POLR1B (DNA-directed RNA polymerase subunit beta), Sus scrofa

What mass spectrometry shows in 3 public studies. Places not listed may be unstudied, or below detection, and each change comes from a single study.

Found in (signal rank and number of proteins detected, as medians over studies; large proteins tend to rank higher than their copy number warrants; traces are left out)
pancreatic ductal organoids: rank 3100 of 8300 (1 study)
granulosa cells: rank 2400 of 4300 (1 study)
pancreas: rank 3200 of 6000 (1 study)